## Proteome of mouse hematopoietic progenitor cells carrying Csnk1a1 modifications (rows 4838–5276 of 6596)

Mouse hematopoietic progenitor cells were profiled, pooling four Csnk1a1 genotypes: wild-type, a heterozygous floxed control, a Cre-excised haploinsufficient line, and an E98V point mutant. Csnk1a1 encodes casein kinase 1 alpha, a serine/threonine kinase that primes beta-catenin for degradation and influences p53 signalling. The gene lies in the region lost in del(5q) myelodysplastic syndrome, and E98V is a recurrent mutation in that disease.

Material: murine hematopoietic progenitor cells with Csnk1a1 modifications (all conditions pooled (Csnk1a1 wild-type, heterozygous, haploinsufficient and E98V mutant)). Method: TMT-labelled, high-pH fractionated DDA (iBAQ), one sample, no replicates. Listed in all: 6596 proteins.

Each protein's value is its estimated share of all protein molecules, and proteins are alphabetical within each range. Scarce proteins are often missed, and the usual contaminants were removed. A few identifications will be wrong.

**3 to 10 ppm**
  Aagab (Alpha- and gamma-adaptin-binding protein p34)
  Abi3 (ABI gene family member 3)
  Acad10 (Acyl-CoA dehydrogenase family member 10)
  Acad11 (Acyl-CoA dehydrogenase family member 11)
  Acbd6 (Acyl-CoA-binding domain-containing protein 6)
  Actr5 (Actin-related protein 5)
  Adar (Double-stranded RNA-specific adenosine deaminase)
  Adat1 (tRNA-specific adenosine deaminase 1)
  Ago1/Ago3 (Protein argonaute-1)
  Ahnak (AHNAK nucleoprotein)
  Ak4 (Adenylate kinase 4, mitochondrial)
  Alad (Delta-aminolevulinic acid dehydratase)
  Ankrd10 (Ankyrin repeat domain-containing protein 10)
  Anln (Anillin)
  Antkmt (Adenine nucleotide translocase lysine N-methyltransferase)
  Appl2 (DCC-interacting protein 13-beta)
  Atg2b (Autophagy-related protein 2 homolog B)
  Atm (Serine-protein kinase ATM)
  Atp13a3 (Polyamine-transporting ATPase 13A3)
  Bbx (HMG box transcription factor BBX)
  Bclaf3 (BCLAF1 and THRAP3 family member 3)
  Bhmt (Betaine--homocysteine S-methyltransferase 1)
  Brd9 (Bromodomain-containing protein 9)
  Btd (Biotinidase)
  Card19 (Caspase recruitment domain-containing protein 19)
  Cars2 (Probable cysteine--tRNA ligase, mitochondrial)
  Casp9 (Caspase-9)
  Cbfa2t3 (Protein CBFA2T3)
  Cbl (E3 ubiquitin-protein ligase CBL)
  Cd33 (Myeloid cell surface antigen CD33)
  Cenpo (Centromere protein O)
  Cep85 (Centrosomal protein of 85 kDa)
  Chd1l (Chromodomain-helicase-DNA-binding protein 1-like)
  Chd7 (Chromodomain-helicase-DNA-binding protein 7)
  Ciao3 (Cytosolic iron-sulfur assembly component 3)
  Creld1 (Protein disulfide isomerase Creld1)
  Csnk1g2/Csnk1g3 (Casein kinase I isoform gamma-2)
  Custos (Protein CUSTOS)
  Daglb (Diacylglycerol lipase-beta)
  Dhps (Deoxyhypusine synthase)
  Dlg1 (Disks large homolog 1)
  Dlgap5 (Disks large-associated protein 5)
  Dnajc16 (DnaJ homolog subfamily C member 16)
  Dntt (DNA nucleotidylexotransferase)
  Dtwd1 (tRNA-uridine aminocarboxypropyltransferase 1)
  Eef1akmt4/Eef1akmt4-Ece2 (EEF1A lysine methyltransferase 4)
  Epha7 (Ephrin type-A receptor 7)
  Ercc3 (General transcription and DNA repair factor IIH helicase/translocase subunit XPB)
  Exd2 (Exonuclease 3'-5' domain-containing protein 2)
  Extl2 (Exostosin-like 2)
  F10 (Coagulation factor X)
  Fam118a (Protein FAM118A)
  Fam118b (Protein FAM118B)
  Fam91a1 (Protein FAM91A1)
  Fancd2 (Fanconi anemia group D2 protein homolog)
  Fastkd5 (FAST kinase domain-containing protein 5, mitochondrial)
  Fbp2/Fbp1 (Fructose-1,6-bisphosphatase isozyme 2)
  Fbxw11/Btrc (F-box/WD repeat-containing protein 11)
  Foxj3 (Forkhead box protein J3)
  Fsaf1 (40S small subunit processome assembly factor 1)
  Fuca1 (Tissue alpha-L-fucosidase)
  Furin (Furin)
  Fyb1 (FYN-binding protein 1)
  Fyttd1 (UAP56-interacting factor)
  Gimap1 (GTPase IMAP family member 1)
  Gins1 (DNA replication complex GINS protein PSF1)
  Golga4 (Golgin subfamily A member 4)
  Gpatch4 (G patch domain-containing protein 4)
  Gpatch8 (G patch domain-containing protein 8)
  Gpr108 (Protein GPR108)
  Gpt2 (Alanine aminotransferase 2)
  Gsdme (Gasdermin-E)
  Haus2 (HAUS augmin-like complex subunit 2)
  Haus8 (HAUS augmin-like complex subunit 8)
  Hcfc2 (Host cell factor 2)
  Hdac10 (Polyamine deacetylase HDAC10)
  Heatr5b (HEAT repeat-containing protein 5B)
  Herc2 (E3 ubiquitin-protein ligase HERC2)
  Hexim2 (Protein HEXIM2)
  Hycc1 (Hyccin)
  Iba57 (Iron-sulfur cluster assembly factor IBA57, mitochondrial)
  Ifnar2 (Interferon alpha/beta receptor 2)
  Igtp (Immunity-related GTPase family M protein 3)
  Ilvbl (2-hydroxyacyl-CoA lyase 2)
  Ing3 (Inhibitor of growth protein 3)
  Ino80c (INO80 complex subunit C)
  Jak3 (Tyrosine-protein kinase JAK3)
  Katnal1 (Katanin p60 ATPase-containing subunit A-like 1)
  Kdm5a (Lysine-specific demethylase 5A)
  Kdm6a (Lysine-specific demethylase 6A)
  Kif16b (Kinesin-like protein KIF16B)
  Klhdc4 (Kelch domain-containing protein 4)
  Lrch2 (Leucine-rich repeat and calponin homology domain-containing protein 2)
  Lrrc14 (Leucine-rich repeat-containing protein 14)
  Lrsam1 (E3 ubiquitin-protein ligase LRSAM1)
  Map4k2 (Mitogen-activated protein kinase kinase kinase kinase 2)
  Map7d1 (MAP7 domain-containing protein 1)
  Mastl (Serine/threonine-protein kinase greatwall)
  Mau2 (MAU2 chromatid cohesion factor homolog)
  Mbd1 (Methyl-CpG-binding domain protein 1)
  Mecp2 (Methyl-CpG-binding protein 2)
  Med25 (Mediator of RNA polymerase II transcription subunit 25)
  Med29 (Mediator of RNA polymerase II transcription subunit 29)
  Mettl2 (tRNA N(3)-cytidine methyltransferase METTL2)
  Mis18a (Protein Mis18-alpha)
  Mkln1 (Muskelin)
  Mpi (Mannose-6-phosphate isomerase)
  Mterf4 (Transcription termination factor 4, mitochondrial)
  Mtmr6 (Phosphatidylinositol-3,5-bisphosphate 3-phosphatase MTMR6)
  Mul1 (Mitochondrial ubiquitin ligase activator of NFKB 1)
  Mycbp2 (E3 ubiquitin-protein ligase MYCBP2)
  Narf (Nuclear prelamin A recognition factor)
  Ncoa2 (Nuclear receptor coactivator 2)
  Ndc80 (Kinetochore protein NDC80 homolog)
  Ndfip1 (NEDD4 family-interacting protein 1)
  Ndor1 (NADPH-dependent diflavin oxidoreductase 1)
  Nedd1 (Protein NEDD1)
  Nfatc2ip (NFATC2-interacting protein)
  Nfkbib (NF-kappa-B inhibitor beta)
  Nfxl1 (Nuclear transcription factor, X-box binding-like 1)
  Ngly1 (Peptide-N(4)-(N-acetyl-beta-glucosaminyl)asparagine amidase)
  Nsd3 (Histone-lysine N-methyltransferase NSD3)
  Nusap1 (Nucleolar and spindle-associated protein 1)
  Obi1 (ORC ubiquitin ligase 1)
  Osbpl1a (Oxysterol-binding protein-related protein 1)
  Parg (Poly(ADP-ribose) glycohydrolase)
  Pecr (Peroxisomal trans-2-enoyl-CoA reductase)
  Pex11g (Peroxisomal membrane protein 11C)
  Phf2 (Lysine-specific demethylase PHF2)
  Phf20l1 (PHD finger protein 20-like protein 1)
  Pik3r2 (Phosphatidylinositol 3-kinase regulatory subunit beta)
  Pip4p1 (Type 1 phosphatidylinositol 4,5-bisphosphate 4-phosphatase)
  Pisd (Phosphatidylserine decarboxylase proenzyme, mitochondrial)
  Pithd1 (PITH domain-containing protein 1)
  Plcb2 (1-phosphatidylinositol 4,5-bisphosphate phosphodiesterase beta-2)
  Polr3e (DNA-directed RNA polymerase III subunit RPC5)
  Polr3f (DNA-directed RNA polymerase III subunit RPC6)
  Ppef2 (Serine/threonine-protein phosphatase with EF-hands 2)
  Ptdss2 (Phosphatidylserine synthase 2)
  Ptpn23 (Tyrosine-protein phosphatase non-receptor type 23)
  Ptpn9 (Tyrosine-protein phosphatase non-receptor type 9)
  Pus7l (Pseudouridylate synthase PUS7L)
  Q8VE95 (UPF0598 protein C8orf82 homolog)
  Q922M7 (Ashwin)
  Q9CRW3 (UPF0538 protein C2orf76 homolog)
  Qrsl1 (Glutamyl-tRNA(Gln) amidotransferase subunit A, mitochondrial)
  Rad51 (DNA repair protein RAD51 homolog 1)
  Rad9a (Cell cycle checkpoint control protein RAD9A)
  Rapgef2 (Rap guanine nucleotide exchange factor 2)
  Rasa4 (Ras GTPase-activating protein 4)
  Rgs8 (Regulator of G-protein signaling 8)
  Rin3 (Ras and Rab interactor 3)
  Rmc1 (Regulator of MON1-CCZ1 complex)
  Rnf181 (E3 ubiquitin-protein ligase RNF181)
  RO60 (RNA-binding protein Ro60)
  Rpusd4 (Pseudouridylate synthase RPUSD4, mitochondrial)
  Sec14l1 (SEC14-like protein 1)
  Sema4d (Semaphorin-4D)
  Shoc2 (Leucine-rich repeat protein SHOC-2)
  Sik3 (Serine/threonine-protein kinase SIK3)
  Sirt5 (NAD-dependent protein deacylase sirtuin-5, mitochondrial)
  Slc1a4 (Neutral amino acid transporter A)
  Slc27a4 (Long-chain fatty acid transport protein 4)
  Slc33a1 (Acetyl-coenzyme A transporter 1)
  Slitrk4 (SLIT and NTRK-like protein 4)
  Smg8 (Nonsense-mediated mRNA decay factor SMG8)
  Snx20 (Sorting nexin-20)
  Sp140 (Sp140 nuclear body protein)
  Sp2 (Transcription factor Sp2)
  Srp19 (Signal recognition particle 19 kDa protein)
  Stim2 (Stromal interaction molecule 2)
  Stk17b (Serine/threonine-protein kinase 17B)
  Stx6 (Syntaxin-6)
  Tada3 (Transcriptional adapter 3)
  Tarbp1 (tRNA (guanosine(18)-2'-O)-methyltransferase TARBP1)
  Tcn2 (Transcobalamin-2)
  Tha1 (L-threonine aldolase)
  Themis2 (Protein THEMIS2)
  Tlk1 (Serine/threonine-protein kinase tousled-like 1)
  Tmem201 (Transmembrane protein 201)
  Tomm40l (Mitochondrial import receptor subunit TOM40B)
  Tor2a (Torsin-2A)
  Tprg1l (Tumor protein p63-regulated gene 1-like protein)
  Trim59 (Tripartite motif-containing protein 59)
  Trip11 (Thyroid hormone receptor interactor 11)
  Trmu (Mitochondrial tRNA-specific 2-thiouridylase 1)
  Tstd2 (Thiosulfate sulfurtransferase/rhodanese-like domain-containing protein 2)
  Txnip (Thioredoxin-interacting protein)
  Ube2o ((E3-independent) E2 ubiquitin-conjugating enzyme UBE2O)
  Ubn2 (Ubinuclein-2)
  Uhrf2 (E3 ubiquitin-protein ligase UHRF2)
  Ung (Uracil-DNA glycosylase)
  Usp25 (Ubiquitin carboxyl-terminal hydrolase 25)
  Wee1 (Wee1-like protein kinase)
  Wipi2 (WD repeat domain phosphoinositide-interacting protein 2)
  Xpa (DNA repair protein complementing XP-A cells homolog)
  Xylt1 (Xylosyltransferase 1)
  Zbed3 (Zinc finger BED domain-containing protein 3)
  Zfand2b (AN1-type zinc finger protein 2B)
  Zfp87 (Zinc finger protein 87)
  Znf609 (Zinc finger protein 609)

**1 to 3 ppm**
  9930111J21Rik1 (RIKEN cDNA 9930111J21 gene 1)
  Abhd16a (Phosphatidylserine lipase ABHD16A)
  Acbd5 (Acyl-CoA-binding domain-containing protein 5)
  Ada (Adenosine deaminase)
  Adgra2 (Adhesion G protein-coupled receptor A2)
  Adgre5 (Adhesion G protein-coupled receptor E5)
  Aff4 (AF4/FMR2 family member 4)
  Aftph (Aftiphilin)
  Agpat1 (1-acyl-sn-glycerol-3-phosphate acyltransferase alpha)
  Ankle2 (Ankyrin repeat and LEM domain-containing protein 2)
  Arfip2 (Arfaptin-2)
  Arhgap27 (Rho GTPase-activating protein 27)
  Arhgap31 (Rho GTPase-activating protein 31)
  Arhgap6 (Rho GTPase-activating protein 6)
  Atosa (Atos homolog protein A)
  Atp8b4 (Phospholipid-transporting ATPase)
  Atp9b (Probable phospholipid-transporting ATPase IIB)
  B4galt1 (Beta-1,4-galactosyltransferase 1)
  Bdh1 (D-beta-hydroxybutyrate dehydrogenase, mitochondrial)
  Bicd1 (Protein bicaudal D homolog 1)
  Blm (RecQ-like DNA helicase BLM)
  Bmp2k (BMP-2-inducible protein kinase)
  Bub1b (Mitotic checkpoint serine/threonine-protein kinase BUB1 beta)
  Caap1 (Caspase activity and apoptosis inhibitor 1)
  Cant1 (Soluble calcium-activated nucleotidase 1)
  Cd244 (Natural killer cell receptor 2B4)
  Cdc123 (Translation initiation factor eIF2 assembly protein)
  Cdc20 (Cell division cycle protein 20 homolog)
  Cdca3 (Cell division cycle-associated protein 3)
  Cdca7 (Cell division cycle-associated protein 7)
  Cdk12 (Cyclin-dependent kinase 12)
  Cdk13 (Cyclin-dependent kinase 13)
  Cdkn1a (Cyclin-dependent kinase inhibitor 1)
  Cenpc (Centromere protein C)
  Cenpw (Centromere protein W)
  Cep128 (Centrosomal protein of 128 kDa)
  Cercam (Inactive glycosyltransferase 25 family member 3)
  Chm (Rab proteins geranylgeranyltransferase component A 1)
  Cisd3 (CDGSH iron-sulfur domain-containing protein 3, mitochondrial)
  Ckap4 (Cytoskeleton-associated protein 4)
  Cmpk2 (UMP-CMP kinase 2, mitochondrial)
  Cnnm3 (Metal transporter CNNM3)
  Col19a1 (Collagen alpha-1(XIX) chain)
  Cradd (Death domain-containing protein CRADD)
  Crbn (Protein cereblon)
  Crls1 (Cardiolipin synthase (CMP-forming))
  Cwf19l2 (CWF19-like protein 2)
  Dbn1 (Drebrin)
  Dcxr (L-xylulose reductase)
  Ddhd2 (Triacylglycerol hydrolase DDHD2)
  Dicer1 (Endoribonuclease Dicer)
  Dis3l (DIS3-like exonuclease 1)
  Dph6 (Diphthine--ammonia ligase)
  Drosha (Ribonuclease 3)
  Dtd2 (D-aminoacyl-tRNA deacylase 2)
  Dusp12 (Dual specificity protein phosphatase 12)
  Dvl3 (Segment polarity protein dishevelled homolog DVL-3)
  E4f1 (Transcription factor E4F1)
  Ect2 (Protein ECT2)
  Eeig2 (EEIG family member 2)
  Enpp4 (Bis(5'-adenosyl)-triphosphatase enpp4)
  Fam20b (Glycosaminoglycan xylosylkinase)
  Fbxo28 (F-box only protein 28)
  Fgd3 (FYVE, RhoGEF and PH domain-containing protein 3)
  Fhip2a (FHF complex subunit HOOK interacting protein 2A)
  Fpgs (Folylpolyglutamate synthase, mitochondrial)
  Ftsj1 (tRNA (cytidine(32)/guanosine(34)-2'-O)-methyltransferase)
  Gab2 (GRB2-associated-binding protein 2)
  Galnt4 (Polypeptide N-acetylgalactosaminyltransferase 4)
  Gbp7 (Guanylate-binding protein 7)
  Gcc1 (GRIP and coiled-coil domain-containing protein 1)
  Get1 (Guided entry of tail-anchored proteins factor 1)
  Gga3 (ADP-ribosylation factor-binding protein GGA3)
  Ggct (Gamma-glutamylcyclotransferase)
  Gm32687 (Predicted gene, 32687)
  Gmeb1 (Glucocorticoid modulatory element-binding protein 1)
  Gmpr (GMP reductase 1)
  Gna12 (Guanine nucleotide-binding protein subunit alpha-12)
  Gon7 (EKC/KEOPS complex subunit GON7)
  Gpr107 (Protein GPR107)
  Hdac6 (Protein deacetylase HDAC6)
  Hmg20b (SWI/SNF-related matrix-associated actin-dependent regulator of chromatin subfamily E member 1-related)
  Hmgcr (3-hydroxy-3-methylglutaryl-coenzyme A reductase)
  Homer3 (Homer protein homolog 3)
  Ifi35 (Interferon-induced 35 kDa protein homolog)
  Irf8 (Interferon regulatory factor 8)
  Irgq (Immunity-related GTPase family Q protein)
  Itch (E3 ubiquitin-protein ligase Itchy)
  Itpr2 (Inositol 1,4,5-trisphosphate-gated calcium channel ITPR2)
  Kbtbd4 (Kelch repeat and BTB domain-containing protein 4)
  Kdm4c (Lysine-specific demethylase 4C)
  Klhl22 (Kelch-like protein 22)
  Klhl9/Klhl13 (Kelch-like protein 9)
  L3mbtl3 (Lethal(3)malignant brain tumor-like protein 3)
  Lgals8 (Galectin-8)
  Lmf1 (Lipase maturation factor 1)
  Lrba (Lipopolysaccharide-responsive and beige-like anchor protein)
  Lyrm2 (LYR motif-containing protein 2)
  Map2k5 (Dual specificity mitogen-activated protein kinase kinase 5)
  Mast3 (Microtubule-associated serine/threonine-protein kinase 3)
  Mcm10 (Protein MCM10 homolog)
  Med12 (Mediator of RNA polymerase II transcription subunit 12)
  Mettl14 (N(6)-adenosine-methyltransferase non-catalytic subunit METTL14)
  Mettl3 (N(6)-adenosine-methyltransferase catalytic subunit METTL3)
  Micu1 (Calcium uptake protein 1, mitochondrial)
  Mindy3 (Ubiquitin carboxyl-terminal hydrolase MINDY-3)
  Mink1 (Misshapen-like kinase 1)
  Mlycd (Malonyl-CoA decarboxylase, mitochondrial)
  Mnt (Max-binding protein MNT)
  Mocs1 (Molybdenum cofactor biosynthesis protein 1)
  Mon2 (Protein MON2 homolog)
  Mppe1 (Metallophosphoesterase 1)
  Mpv17l2 (Mpv17-like protein 2)
  Mrgbp (MRG/MORF4L-binding protein)
  Msrb2 (Methionine-R-sulfoxide reductase B2, mitochondrial)
  Mtif3 (Translation initiation factor IF-3, mitochondrial)
  Mtrf1l (Peptide chain release factor 1-like, mitochondrial)
  Mtrfr (Mitochondrial translation release factor in rescue)
  Mylk (Myosin light chain kinase, smooth muscle)
  Myt1l (Myelin transcription factor 1-like protein)
  N4bp2l2 (NEDD4-binding protein 2-like 2)
  Naa38 (N-alpha-acetyltransferase 38, NatC auxiliary subunit)
  Nat9 (Alpha/beta-tubulin-N-acetyltransferase 9)
  Nfe2l3/Nfe2/Nfe2l2 (Nuclear factor erythroid 2-related factor 3)
  Nfrkb (Nuclear factor related to kappa-B-binding protein)
  Nmnat3 (Nicotinamide/nicotinic acid mononucleotide adenylyltransferase 3)
  Nol8 (Nucleolar protein 8)
  Nopchap1 (NOP protein chaperone 1)
  Nsl1 (Kinetochore-associated protein NSL1 homolog)
  Nudt1 (Oxidized purine nucleoside triphosphate hydrolase)
  Nuf2 (Kinetochore protein Nuf2)
  Numb (Protein numb homolog)
  Osbpl11 (Oxysterol-binding protein-related protein 11)
  P2rx4 (P2X purinoceptor 4)
  Patl1 (Protein PAT1 homolog 1)
  Pex10 (Peroxisome biogenesis factor 10)
  Pex26 (Peroxisome assembly protein 26)
  Pgap2 (Acyltransferase PGAP2)
  Phaf1 (Phagosome assembly factor 1)
  Phrf1 (PHD and RING finger domain-containing protein 1)
  Pimreg (Protein PIMREG)
  Pip5k1a (Phosphatidylinositol 4-phosphate 5-kinase type-1 alpha)
  Pitpnc1 (Cytoplasmic phosphatidylinositol transfer protein 1)
  Plaur (Urokinase plasminogen activator surface receptor)
  Polr3b (DNA-directed RNA polymerase III subunit RPC2)
  Polr3d (DNA-directed RNA polymerase III subunit RPC4)
  Postn (Periostin)
  Ppcs (Phosphopantothenate--cysteine ligase)
  Ppp1r12c (Protein phosphatase 1 regulatory subunit 12C)
  Prkcb (Protein kinase C beta type)
  Prkdc (DNA-dependent protein kinase catalytic subunit)
  Prss57 (Serine protease 57)
  Pstpip2 (Proline-serine-threonine phosphatase-interacting protein 2)
  Q8C708 (Transmembrane protein C16orf54 homolog)
  Q9CWU4 (UPF0690 protein C1orf52 homolog)
  Rabl3 (Rab-like protein 3)
  Rad51c (DNA repair protein RAD51 homolog 3)
  Rai1 (Retinoic acid-induced protein 1)
  Rasal3 (RAS protein activator like-3)
  Rassf5 (Ras association domain-containing protein 5)
  Rcc1l (RCC1-like G exchanging factor-like protein)
  Retsat (All-trans-retinol 13,14-reductase)
  Rfx1 (MHC class II regulatory factor RFX1)
  Rgs14 (Regulator of G-protein signaling 14)
  Rhbdd2 (Rhomboid domain-containing protein 2)
  Rigi (Antiviral innate immune response receptor RIG-I)
  Rlim (E3 ubiquitin-protein ligase RLIM)
  Rmdn1 (Regulator of microtubule dynamics protein 1)
  Rmnd1 (Required for meiotic nuclear division protein 1 homolog)
  Rnaseh1 (Ribonuclease H1)
  Rnf170 (E3 ubiquitin-protein ligase RNF170)
  Rptor (Regulatory-associated protein of mTOR)
  Rsbn1l (Round spermatid basic protein 1-like)
  Sec16a (Protein transport protein Sec16A)
  Setd2 (Histone-lysine N-methyltransferase SETD2)
  Sfxn2 (Sideroflexin-2)
  Shcbp1 (SHC SH2 domain-binding protein 1)
  Sirt7 (NAD-dependent protein deacetylase sirtuin-7)
  Slc11a1 (Natural resistance-associated macrophage protein 1)
  Slc14a1 (Urea transporter 1)
  Slc19a1 (Reduced folate transporter)
  Slc2a5 (Solute carrier family 2, facilitated glucose transporter member 5)
  Slc43a2 (Large neutral amino acids transporter small subunit 4)
  Slc6a6 (Sodium- and chloride-dependent taurine transporter)
  Smg1 (Serine/threonine-protein kinase SMG1)
  Snx8 (Sorting nexin-8)
  Soat1 (Sterol O-acyltransferase 1)
  Spns3 (Protein spinster homolog 3)
  Spty2d1 (Protein SPT2 homolog)
  Ssh3 (Protein phosphatase Slingshot homolog 3)
  St7/St7l (Suppressor of tumorigenicity 7 protein)
  Stard4 (StAR-related lipid transfer protein 4)
  Strada (STE20-related kinase adapter protein alpha)
  Suco (SUN domain-containing ossification factor)
  Supt7l (STAGA complex 65 subunit gamma)
  Tab2 (TGF-beta-activated kinase 1 and MAP3K7-binding protein 2)
  Taf2 (Transcription initiation factor TFIID subunit 2)
  Taf4b (Transcription initiation factor TFIID subunit 4B)
  Tbcel (Tubulin-specific chaperone cofactor E-like protein)
  Tfe3 (Transcription factor E3)
  Thg1l (Probable tRNA(His) guanylyltransferase)
  Tle3/Tle1 (Transducin-like enhancer protein 3)
  Tmem135 (Transmembrane protein 135)
  Tmem143 (Transmembrane protein 143)
  Tmem245 (Transmembrane protein 245)
  Tmem41b (Transmembrane protein 41B)
  Trappc6a (Trafficking protein particle complex subunit 6A)
  Trim27 (Zinc finger protein RFP)
  Trim32 (E3 ubiquitin-protein ligase TRIM32)
  Trip4 (Activating signal cointegrator 1)
  Trub1 (Pseudouridylate synthase TRUB1)
  Tsc1 (Hamartin)
  Ttc13 (Tetratricopeptide repeat domain 13)
  Tyk2 (Non-receptor tyrosine-protein kinase TYK2)
  Ube2j2 (Ubiquitin-conjugating enzyme E2 J2)
  Ubiad1 (UbiA prenyltransferase domain-containing protein 1)
  Unc119b (Protein unc-119 homolog B)
  Unc93b1 (Protein unc-93 homolog B1)
  Uros (Uroporphyrinogen-III synthase)
  Virma (Protein virilizer homolog)
  Wbp4 (WW domain-binding protein 4)
  Wdr11 (WD repeat-containing protein 11)
  Wdr4 (tRNA (guanine-N(7)-)-methyltransferase non-catalytic subunit WDR4)
  Wdr45b (WD repeat domain phosphoinositide-interacting protein 3)
  Ydjc (Carbohydrate deacetylase)
  Zc3h7a (Zinc finger CCCH type containing 7 A)
  Zfand1 (AN1-type zinc finger protein 1)
  Zfp91 (E3 ubiquitin-protein ligase ZFP91)
  Zgpat (Zinc finger CCCH-type with G patch domain-containing protein)
  Zmym3 (Zinc finger MYM-type protein 3)
  Zmynd11 (Zinc finger MYND domain-containing protein 11)
  Znf24 (Zinc finger protein 24)
  Znf260 (Zinc finger protein 260)
  Znf263 (Zinc finger protein 263)
  Znf277 (Zinc finger protein 277)
  Znf639 (Zinc finger protein 639)
  Znf768 (Zinc finger protein 768)
  Zrsr2 (U2 small nuclear ribonucleoprotein auxiliary factor 35 kDa subunit-related protein 2)